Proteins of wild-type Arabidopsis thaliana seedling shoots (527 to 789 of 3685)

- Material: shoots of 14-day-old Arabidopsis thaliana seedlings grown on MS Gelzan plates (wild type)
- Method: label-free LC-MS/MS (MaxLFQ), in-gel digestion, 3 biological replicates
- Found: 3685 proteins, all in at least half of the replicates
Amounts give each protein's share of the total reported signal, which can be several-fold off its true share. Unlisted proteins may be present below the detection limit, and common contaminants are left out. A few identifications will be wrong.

527. GRF2 – 14-3-3-like protein GF14 omega [Q01525]	230 ppm
528. RPN3A – 26S proteasome non-ATPase regulatory subunit 3 homolog A [Q9LNU4]	230 ppm
529. RPP0B – Large ribosomal subunit protein uL10y [Q42112]	230 ppm
530. NTR2 – Thioredoxin reductase 2 [Q39242]	230 ppm
531. FTSH1 – ATP-dependent zinc metalloprotease FTSH 1, chloroplastic [Q39102]	230 ppm
532. PPD5 – PsbP domain-containing protein 5, chloroplastic [P82715]	230 ppm
533. PAP1 – Probable plastid-lipid-associated protein 1, chloroplastic [O81439]	230 ppm
534. CLPT2 – ATP-dependent Clp protease ATP-binding subunit CLPT2, chloroplastic [Q8GW78]	230 ppm
535. At5g24490 – 30S ribosomal protein [AT5G24490]	230 ppm
536. THA2 – Probable low-specificity L-threonine aldolase 2 [Q9FPH3]	230 ppm
537. TL29 – Thylakoid lumenal 29 kDa protein, chloroplastic [P82281]	230 ppm
538. RPS28A – Small ribosomal subunit protein eS28z/eS28y [Q9SR73]	230 ppm
539. PNSL5 – Photosynthetic NDH subunit of lumenal location 5, chloroplastic [Q9ASS6]	230 ppm
540. RPL7C – Large ribosomal subunit protein uL30x [P60039]	230 ppm
541. At2g21530 – At2g21530 [AT2G21530]	230 ppm
542. SDH – Sorbitol dehydrogenase [Q9FJ95]	230 ppm
543. GAPC1 – Glyceraldehyde-3-phosphate dehydrogenase GAPC1, cytosolic [P25858]	230 ppm
544. CCT1 – T-complex protein 1 subunit alpha [P28769]	220 ppm
545. LAP2 – Leucine aminopeptidase 2, chloroplastic [Q944P7]	220 ppm
546. P23-1 – Co-chaperone protein p23-1 [Q8L7U4]	220 ppm
547. DTC – Mitochondrial dicarboxylate/tricarboxylate transporter DTC [Q9C5M0]	220 ppm
548. POP2 – Gamma-aminobutyrate transaminase POP2, mitochondrial [Q94CE5]	220 ppm
549. GDH3 – Glycine cleavage system H protein 3, mitochondrial [Q9LQL0]	220 ppm
550. FIP – FtsH5 Interacting Protein [AT5G02160]	220 ppm
551. YchF1 – Obg-like ATPase 1 [Q9SA73]	220 ppm
552. VHA-a3 – V-type proton ATPase subunit a3 [Q8W4S4]	220 ppm
553. RHM1 – Trifunctional UDP-glucose 4,6-dehydratase/UDP-4-keto-6-deoxy-D-glucose 3,5-epimerase/UDP-4-keto-L-rhamnose-reductase RHM1 [Q9SYM5]	220 ppm
554. GSH2 – Glutathione synthetase, chloroplastic [P46416]	220 ppm
555. TRX3 – Thioredoxin H3 [Q42403]	220 ppm
556. GAMMACA2 – Gamma carbonic anhydrase 2, mitochondrial [Q9C6B3]	220 ppm
557. PDIL2-1 – Protein disulfide-isomerase like 2-1 [O22263]	220 ppm
558. At5g06060 – Tropinone reductase homolog At5g06060 [Q9LHT0]	220 ppm
559. TSN1 – Ribonuclease TUDOR 1 [Q8VZG7]	220 ppm
560. FBA6 – Fructose-bisphosphate aldolase 6, cytosolic [Q9SJQ9]	220 ppm
561. RPL35A – Large ribosomal subunit protein uL29z [Q9SF53]	220 ppm
562. TPP2 – Tripeptidyl-peptidase 2 [F4JVN6]	210 ppm
563. PDH-E1 ALPHA – Pyruvate dehydrogenase E1 component subunit alpha-3, chloroplastic [O24457]	210 ppm
564. SOQ1 – Protein SUPPRESSOR OF QUENCHING 1, chloroplastic [Q8VZ10]	210 ppm
565. CRT1 – Calreticulin-1 [O04151]	210 ppm
566. YMF19 – ATP synthase protein YMF19 [P93303]	210 ppm
567. GLYR1 – Glyoxylate/succinic semialdehyde reductase 1 [Q9LSV0]	210 ppm
568. BCCP1 – Biotin carboxyl carrier protein of acetyl-CoA carboxylase 1, chloroplastic [Q42533]	210 ppm
569. At5g14260 – Uncharacterized protein At5g14260 [AT5G14260]	210 ppm
570. TIF3B1 – Eukaryotic translation initiation factor 3 subunit B [Q9C5Z1]	210 ppm
571. RPL6A – Large ribosomal subunit protein eL6z [Q9FZ76]	210 ppm
572. PHS1 – Alpha-glucan phosphorylase 1 [Q9LIB2]	210 ppm
573. THRRS – Threonine--tRNA ligase, mitochondrial 1 [O04630]	210 ppm
574. CLPR3 – ATP-dependent Clp protease proteolytic subunit-related protein 3, chloroplastic [Q8L770]	210 ppm
575. PLAT1 – PLAT domain-containing protein 1 [O65660]	210 ppm
576. PXM16 – Insulin-degrading enzyme-like 1, peroxisomal [O22941]	210 ppm
577. CRK9 – Putative cysteine-rich receptor-like protein kinase 9 [O65469]	210 ppm, found in 2 of 3
578. RPS10 – Small ribosomal subunit protein uS10c [Q9LK61]	210 ppm
579. FDH1 – Formate dehydrogenase, chloroplastic/mitochondrial [Q9S7E4]	210 ppm
580. DSP4 – Phosphoglucan phosphatase DSP4, chloroplastic [Q9FEB5]	210 ppm
581. At1g29880 – Glycine--tRNA ligase, mitochondrial 1 [O23627]	210 ppm
582. RPN1A – 26S proteasome non-ATPase regulatory subunit 2 homolog A [Q9SIV2]	210 ppm
583. RBG7 – Glycine-rich RNA-binding protein 7 [Q03250]	210 ppm
584. DPE2 – 4-alpha-glucanotransferase DPE2 [Q8RXD9]	200 ppm
585. CBR1 – NADH--cytochrome b5 reductase 1 [Q9ZNT1]	200 ppm
586. NOP5-2 – Probable nucleolar protein 5-2 [Q9MAB3]	200 ppm
587. LTP5 – Non-specific lipid-transfer protein 5 [Q9XFS7]	200 ppm
588. EMB86 – Alanine--tRNA ligase, chloroplastic/mitochondrial [Q9FFC7]	200 ppm
589. APX1 – L-ascorbate peroxidase 1, cytosolic [Q05431]	200 ppm
590. VDAC3 – Mitochondrial outer membrane protein porin 3 [Q9SMX3]	200 ppm
591. NTRC – NADPH-dependent thioredoxin reductase 3 [O22229]	200 ppm
592. RPL10 – Large ribosomal subunit protein uL10c [Q9FY50]	200 ppm
593. PCAP1 – Plasma membrane-associated cation-binding protein 1 [Q96262]	200 ppm
594. OASA1 – Cysteine synthase 1 [P47998]	200 ppm
595. EMB1467 – NADH dehydrogenase [ubiquinone] iron-sulfur protein 1, mitochondrial [Q9FGI6]	200 ppm
596. REC2 – Protein REDUCED CHLOROPLAST COVERAGE 2 [F4JKH6]	200 ppm
597. MPPbeta – Probable mitochondrial-processing peptidase subunit beta, mitochondrial [Q42290]	200 ppm
598. MS3 – 5-methyltetrahydropteroyltriglutamate--homocysteine methyltransferase 3, chloroplastic [Q0WNZ5]	200 ppm
599. GAMMACAL1 – Gamma carbonic anhydrase-like 1, mitochondrial [Q9FMV1]	200 ppm
600. At3g15450 – Aluminum induced protein with YGL and LRDR motifs [AT3G15450]	200 ppm
601. GSL-OH – Probable 2-oxoacid dependent dioxygenase [Q9SKK4]	200 ppm
602. NAD9 – NADH dehydrogenase [ubiquinone] iron-sulfur protein 3 [Q95748]	200 ppm
603. GSH1 – Glutamate--cysteine ligase, chloroplastic [P46309]	200 ppm
604. RPL4D – Large ribosomal subunit protein uL4y [P49691]	200 ppm
605. EBP1 – ERBB-3 BINDING PROTEIN 1 [Q96327]	190 ppm
606. rps19 – Small ribosomal subunit protein uS19c [P56808]	190 ppm
607. PRXQ – Peroxiredoxin Q, chloroplastic [Q9LU86]	190 ppm
608. SEC13B – Protein transport protein SEC13 homolog B [O64740]	190 ppm
609. RPL17 – Large ribosomal subunit protein bL17c [Q9M385]	190 ppm
610. TWN2 – Valine--tRNA ligase, mitochondrial 1 [P93736]	190 ppm
611. NDPK3 – Nucleoside diphosphate kinase III, chloroplastic/mitochondrial [O49203]	190 ppm
612. At5g25754 – Eukaryotic translation initiation factor 3 subunit L [AT5G25754]	190 ppm
613. SAM2 – S-adenosylmethionine synthase 2 [P17562]	190 ppm
614. VHA-H – V-type proton ATPase subunit H [Q9LX65]	190 ppm
615. CAC3 – Acetyl-coenzyme A carboxylase carboxyl transferase subunit alpha, chloroplastic [Q9LD43]	190 ppm
616. At2g42690 – Phospholipase A1-IIdelta [Q9SJI7]	190 ppm
617. At4g34450 – Coatomer subunit gamma [Q0WW26]	190 ppm
618. GC5 – Golgin candidate 5 [Q0WVL7]	190 ppm
619. RH21 – DEAD-box ATP-dependent RNA helicase 21 [P93008]	190 ppm
620. At2g18110 – Elongation factor 1-delta 2 [Q9SI20]	190 ppm
621. SEC31B – Protein transport protein SEC31 homolog B [Q8L611]	190 ppm
622. GLL23 – Inactive GDSL esterase/lipase-like protein 23 [Q8W4H8]	190 ppm
623. E1-BETA-2 – Pyruvate dehydrogenase E1 component subunit beta-3, chloroplastic [O64688]	190 ppm
624. PGIC – Glucose-6-phosphate isomerase, cytosolic [P34795]	190 ppm
625. PBA1 – Proteasome subunit beta type-6 [Q8LD27]	190 ppm
626. PDIL1-4 – Protein disulfide isomerase-like 1-4 [Q9FF55]	190 ppm
627. GRF8 – 14-3-3-like protein G-BOX factor 14 kappa [P48348]	190 ppm
628. PAB4 – Polyadenylate-binding protein 4 [O22173]	190 ppm
629. At2g21960 – Expressed protein [AT2G21960]	190 ppm
630. At4g10480 – Nascent polypeptide-associated complex subunit alpha-like protein 4 [Q9SZY1]	190 ppm
631. CYC1-2 – Cytochrome c1 2, heme protein, mitochondrial [Q9FKS5]	180 ppm
632. CXE12 – Probable carboxylesterase 12 [Q9SMN0]	180 ppm
633. PGRL1A – PGR5-like protein 1A, chloroplastic [Q8H112]	180 ppm
634. At5g19510 – Elongation factor 1-beta 2 [Q9SCX3]	180 ppm
635. QCR7-1 – Cytochrome b-c1 complex subunit 7-1, mitochondrial [Q9SUU5]	180 ppm
636. At2g32520 – Alpha/beta-Hydrolases superfamily protein [AT2G32520]	180 ppm
637. At1g04420 – Aldo/keto reducatase family protein [AT1G04420]	180 ppm
638. CP33 – RNA-binding protein CP33, chloroplastic [Q39061]	180 ppm
639. IMDH1 – 3-isopropylmalate dehydrogenase 1, chloroplastic [Q9FMT1]	180 ppm
640. THF1 – Protein THYLAKOID FORMATION 1, chloroplastic [Q9SKT0]	180 ppm
641. OOP – Organellar oligopeptidase A, chloroplastic/mitochondrial [Q94AM1]	180 ppm
642. DJ1A – Protein DJ-1 homolog A [Q9FPF0]	180 ppm
643. RPL29 – Large ribosomal subunit protein uL29c [Q9FJP3]	180 ppm
644. At5g59250 – D-xylose-proton symporter-like 3, chloroplastic [Q0WWW9]	180 ppm
645. MSRB2 – Peptide methionine sulfoxide reductase B2, chloroplastic [Q9C5C8]	180 ppm
646. EMB3003 – Dihydrolipoyllysine-residue acetyltransferase component 5 of pyruvate dehydrogenase complex, chloroplastic [Q9C8P0]	180 ppm
647. At3g59780 – Rhodanese/Cell cycle control phosphatase superfamily protein [AT3G59780]	180 ppm
648. CYS6 – Cysteine proteinase inhibitor 6 [Q8H0X6]	180 ppm
649. CCT8 – T-complex protein 1 subunit theta [Q94K05]	180 ppm
650. KAT5 – 3-ketoacyl-CoA thiolase 5, peroxisomal [Q570C8]	180 ppm
651. UBA1 – Ubiquitin-activating enzyme E1 1 [P93028]	180 ppm
652. CCD1 – Carotenoid 9,10(9',10')-cleavage dioxygenase 1 [O65572]	180 ppm
653. BTR1 – Protein BTR1 [Q9LZ82]	180 ppm
654. no [AT5G08570.1]	180 ppm
655. ARP7 – Actin-related protein 7 [Q8L4Y5]	180 ppm
656. RPS30A – Small ribosomal subunit protein eS30z/eS30y/eS30x [P49689]	180 ppm
657. PSAT1 – Phosphoserine aminotransferase 1, chloroplastic [Q96255]	180 ppm
658. ACO4 – 1-aminocyclopropane-1-carboxylate oxidase 4 [Q06588]	180 ppm
659. PSAH2 – Photosystem I reaction center subunit VI-2, chloroplastic [Q9SUI6]	180 ppm
660. MPT3 – Mitochondrial phosphate carrier protein 3, mitochondrial [Q9FMU6]	180 ppm
661. ALBA1 [AT1G76010]	180 ppm
662. NMT2 – Phosphoethanolamine N-methyltransferase 2 [Q944H0]	180 ppm
663. HSP70-10 – Heat shock 70 kDa protein 10, mitochondrial [Q9LDZ0]	170 ppm
664. CYP73A5 – Trans-cinnamate 4-monooxygenase [P92994]	170 ppm
665. At5g01750 – Protein LURP-one-related 15 [Q9LZX1]	170 ppm
666. ACS – Acetyl-coenzyme A synthetase, chloroplastic/glyoxysomal [B9DGD6]	170 ppm
667. RPN8A – 26S proteasome non-ATPase regulatory subunit 7 homolog A [O24412]	170 ppm
668. rps15 – Small ribosomal subunit protein uS15c [P56805]	170 ppm
669. RPS13B – Small ribosomal subunit protein uS15y [P59224]	170 ppm
670. MES2 – Methylesterase 2 [O80476]	170 ppm
671. CCH – Copper transport protein CCH [O82089]	170 ppm
672. STR9 – Rhodanese-like domain-containing protein 9, chloroplastic [O48529]	170 ppm
673. RPL27AC – Large ribosomal subunit protein uL15x [P49637]	170 ppm
674. TLL1 – ARABIDOPSIS THALIANA TRIACYLGLYCEROL LIPASE-LIKE 1, triacylglycerol lipase-like 1 [AT1G45201.1]	170 ppm
675. PAC1 – Proteasome subunit alpha type-4-A [O81148]	170 ppm
676. At2g20420 – Succinate--CoA ligase [ADP-forming] subunit beta, mitochondrial [O82662]	170 ppm
677. CYP18-4 – Peptidyl-prolyl cis-trans isomerase CYP18-4 [Q42406]	170 ppm
678. RPS12C – Small ribosomal subunit protein eS12y [Q9SKZ3]	170 ppm
679. RAF1.1 – Rubisco accumulation factor 1.1, chloroplastic [Q9LKR8]	170 ppm
680. GWD1 – Alpha-glucan water dikinase 1, chloroplastic [Q9SAC6]	170 ppm
681. HCF173 – Protein HIGH CHLOROPHYLL FLUORESCENCE PHENOTYPE 173, chloroplastic [Q8W4D6]	170 ppm
682. SSU1 – 3-isopropylmalate dehydratase small subunit 1 [Q9ZW85]	170 ppm
683. CCT3 – T-complex protein 1 subunit gamma [Q84WV1]	170 ppm
684. ASP1 – Aspartate aminotransferase, mitochondrial [P46643]	170 ppm
685. At4g30140 – GDSL esterase/lipase At4g30140 [Q9SZW7]	170 ppm
686. SS1 – Starch synthase 1, chloroplastic/amyloplastic [Q9FNF2]	170 ppm
687. RPL18 – Large ribosomal subunit protein uL18c [Q9SX68]	170 ppm
688. RAF1.2 – Rubisco accumulation factor 1.2, chloroplastic [Q9SR19]	170 ppm
689. At5g08300 – Succinate--CoA ligase [ADP-forming] subunit alpha-1, mitochondrial [P68209]	170 ppm
690. CCD4 – Probable carotenoid cleavage dioxygenase 4, chloroplastic [O49675]	170 ppm
691. At3g15360 – Thioredoxin M4, chloroplastic [Q9SEU6]	170 ppm
692. RACK1C – Small ribosomal subunit protein RACK1x [Q9LV28]	170 ppm
693. ACT1 – ARABIDOPSIS ACTIN 1, actin 1 [AT2G37620.1]	170 ppm
694. RPS28C – Small ribosomal subunit protein eS28x [P34789]	170 ppm
695. PNSB1 – Photosynthetic NDH subunit of subcomplex B 1, chloroplastic [Q9S9N6]	170 ppm
696. At5g19140 – (thale cress) hypothetical protein [AT5G19140]	160 ppm
697. rpl20 – Large ribosomal subunit protein bL20c [P56794]	160 ppm
698. EMB1027 – Arginine--tRNA ligase, chloroplastic/mitochondrial [O23247]	160 ppm
699. PER12 – Peroxidase 12 [Q96520]	160 ppm
700. RH11 – DEAD-box ATP-dependent RNA helicase 11 [Q8LA13]	160 ppm
701. ACLA-3 – ATP-citrate synthase alpha chain protein 3 [O80526]	160 ppm
702. CPN60 – Chaperonin CPN60, mitochondrial [P29197]	160 ppm
703. At1g36230 – Uncharacterized protein F15C21.12 [AT1G36230]	160 ppm
704. FDH – 3-ketoacyl-CoA synthase 10 [Q570B4]	160 ppm
705. EIF4A3 – Eukaryotic initiation factor 4A-III homolog [Q94A52]	160 ppm
706. At2g21390 – Coatomer subunit alpha-2 [Q9SJT9]	160 ppm
707. OST48 – Dolichyl-diphosphooligosaccharide--protein glycosyltransferase 48 kDa subunit [Q944K2]	160 ppm
708. DHDPS2 – 4-hydroxy-tetrahydrodipicolinate synthase 2, chloroplastic [Q9FVC8]	160 ppm
709. VIP3 – WD repeat-containing protein VIP3 [Q9SZQ5]	160 ppm, found in 2 of 3
710. At5g66530 – glucose-6-phosphate 1-epimerase [AT5G66530]	160 ppm
711. At3g11710 – Lysine--tRNA ligase, cytoplasmic [Q9ZPI1]	160 ppm
712. At1g29660 – GDSL esterase/lipase At1g29660 [Q9C7N5]	160 ppm
713. TPT – Triose phosphate/phosphate translocator TPT, chloroplastic [Q9ZSR7]	160 ppm
714. SFR2 – Galactolipid galactosyltransferase SFR2, chloroplastic [Q93Y07]	160 ppm
715. RABG3F – Ras-related protein RABG3f [Q9LS94]	160 ppm
716. CARA – Carbamoyl phosphate synthase small chain, chloroplastic [Q9LVW7]	160 ppm
717. At2g25830 – Probable transcriptional regulatory protein At2g25830 [O82314]	160 ppm
718. At2g27680 – At2g27680/F15K20.22 [AT2G27680]	160 ppm
719. PAB2 – Polyadenylate-binding protein 2 [P42731]	160 ppm
720. TUBB9 – Tubulin beta-9 chain [P29517]	160 ppm
721. WIN1 – Acetylornithine aminotransferase, chloroplastic/mitochondrial [Q9M8M7]	160 ppm
722. At4g02530 – Thylakoid lumenal 16.5 kDa protein, chloroplastic [O22773]	160 ppm
723. clpP1 – Chloroplastic ATP-dependent Clp protease proteolytic subunit 1 [P56772]	160 ppm
724. HAT – Zinc finger BED domain-containing protein DAYSLEEPER [Q9M2N5]	160 ppm
725. CYC1-1 – Cytochrome c1 1, heme protein, mitochondrial [Q9LK29]	160 ppm
726. RPS27AC – Ubiquitin-ribosomal protein eS31x fusion protein [P59233]	160 ppm
727. CAD7 – Cinnamyl alcohol dehydrogenase 7 [Q02971]	160 ppm
728. At1g08110 – Lactoylglutathione lyase [Q8H0V3]	160 ppm
729. PKP2 – Plastidial pyruvate kinase 2 [Q9FLW9]	160 ppm
730. SUR1 – S-alkyl-thiohydroximate lyase SUR1 [Q9SIV0]	160 ppm
731. KAB1 – Probable voltage-gated potassium channel subunit beta [O23016]	160 ppm
732. TOC33 – Translocase of chloroplast 33, chloroplastic [O23680]	160 ppm
733. UCR1-1 – Cytochrome b-c1 complex subunit Rieske-1, mitochondrial [Q94JS0]	160 ppm
734. RPL23AA – Large ribosomal subunit protein uL23z [Q8LD46]	150 ppm, found in 2 of 3
735. DHAD – Dihydroxy-acid dehydratase, chloroplastic [Q9LIR4]	150 ppm
736. ACO2 – Aconitate hydratase 2, mitochondrial [Q94A28]	150 ppm
737. ALATS – Alanine--tRNA ligase [P36428]	150 ppm
738. TOM40-1 – Mitochondrial import receptor subunit TOM40-1 [Q9LHE5]	150 ppm
739. At2g40290 – Eukaryotic translation initiation factor 2 subunit alpha homolog [Q9SIZ2]	150 ppm
740. At1g70820 – phosphoglucomutase (alpha-D-glucose-1,6-bisphosphate-dependent) [AT1G70820]	150 ppm
741. NDPK2 – Nucleoside diphosphate kinase II, chloroplastic [O64903]	150 ppm
742. At2g34460 – Uncharacterized protein At2g34460, chloroplastic [Q8H124]	150 ppm
743. PLAT2 – PLAT domain-containing protein 2 [Q9SIE7]	150 ppm
744. JAL34 – Jacalin-related lectin 34 [O04310]	150 ppm
745. SAR1B – Small COPII coat GTPase SAR1B [Q01474]	150 ppm
746. BIG3 – Brefeldin A-inhibited guanine nucleotide-exchange protein 3 [Q9LPC5]	150 ppm
747. PAP13 – Probable plastid-lipid-associated protein 13, chloroplastic [Q8S9M1]	150 ppm
748. At2g42710 – Uncharacterized protein At2g42710 [AT2G42710]	150 ppm
749. SCAMP3 – Secretory carrier-associated membrane protein 3 [Q9M5P2]	150 ppm
750. At4g24930 – Thylakoid lumenal 17.9 kDa protein, chloroplastic [Q9SW33]	150 ppm
751. CLPB3 – Chaperone protein ClpB3, chloroplastic [Q9LF37]	150 ppm
752. TIC22 – Protein TIC 22, chloroplastic [Q9SZB2]	150 ppm
753. ndhK – NAD(P)H-quinone oxidoreductase subunit K, chloroplastic [P56756]	150 ppm
754. TSN2 – Ribonuclease TUDOR 2 [Q9FLT0]	150 ppm
755. STN7 – Serine/threonine-protein kinase STN7, chloroplastic [Q9S713]	150 ppm
756. KPNB1 – Importin subunit beta-1 [Q9FJD4]	150 ppm
757. BAM2 – Beta-amylase 2, chloroplastic [O65258]	150 ppm
758. At5g35970 – AT5G35970 protein [AT5G35970]	150 ppm
759. RPS7A – Small ribosomal subunit protein eS7z [Q9C514]	150 ppm
760. CTF2B [AT2G29720.1]	150 ppm
761. ISPH – 4-hydroxy-3-methylbut-2-enyl diphosphate reductase, chloroplastic [Q94B35]	150 ppm
762. At3g16530 – Lectin-like protein At3g16530 [Q9LK72]	150 ppm
763. DEGP2 – Protease Do-like 2, chloroplastic [O82261]	150 ppm
764. CLPR4 – ATP-dependent Clp protease proteolytic subunit-related protein 4, chloroplastic [Q8LB10]	150 ppm
765. NLP3 – Omega-amidase, chloroplastic [Q8RUF8]	150 ppm
766. EDD1 – Glycine--tRNA ligase, chloroplastic/mitochondrial 2 [Q8L785]	150 ppm
767. PIFI – Protein POST-ILLUMINATION CHLOROPHYLL FLUORESCENCE INCREASE, chloroplastic [Q9LVZ5]	150 ppm
768. ALDH2B4 – Aldehyde dehydrogenase family 2 member B4, mitochondrial [Q9SU63]	150 ppm
769. At1g27090 – (thale cress) hypothetical protein [AT1G27090]	150 ppm
770. ACR11 – ACT domain-containing protein ACR11 [Q9FZ47]	150 ppm
771. NOP56 – homolog of nucleolar protein NOP56 [AT1G56110]	150 ppm
772. FUM1 – Fumarate hydratase 1, mitochondrial [P93033]	150 ppm
773. RPS3AB – Small ribosomal subunit protein eS1y [Q42262]	150 ppm
774. FAB2 – Stearoyl-[acyl-carrier-protein] 9-desaturase 7, chloroplastic [O22832]	150 ppm
775. EMB2369 – Leucine--tRNA ligase, chloroplastic/mitochondrial [Q9XEA0]	150 ppm
776. RABD2C – Ras-related protein RABD2c [Q9SEH3]	150 ppm
777. ASP2 – Aspartate aminotransferase, cytoplasmic isozyme 1 [P46645]	150 ppm
778. PFK1 – ATP-dependent 6-phosphofructokinase 1 [Q9M0F9]	140 ppm
779. GASA14 – Gibberellin-regulated protein 14 [Q9LFR3]	140 ppm
780. AMY3 – Alpha-amylase 3, chloroplastic [Q94A41]	140 ppm
781. PPC1 – Phosphoenolpyruvate carboxylase 1 [Q9MAH0]	140 ppm
782. OVA9 – Glutamine--tRNA ligase, cytoplasmic [Q8W4F3]	140 ppm
783. ZDS1 – Zeta-carotene desaturase, chloroplastic/chromoplastic [Q38893]	140 ppm
784. WHY1 – Single-stranded DNA-binding protein WHY1, chloroplastic [Q9M9S3]	140 ppm
785. PGI1 – Glucose-6-phosphate isomerase 1, chloroplastic [Q8H103]	140 ppm
786. PGL3 – 6-phosphogluconolactonase 3, chloroplastic [Q84WW2]	140 ppm
787. DXR – 1-deoxy-D-xylulose 5-phosphate reductoisomerase, chloroplastic [Q9XFS9]	140 ppm
788. PPD4 – PsbP domain-containing protein 4, chloroplastic [O49292]	140 ppm
789. PNSL2 – Photosynthetic NDH subunit of lumenal location 2, chloroplastic [Q9XI73]	140 ppm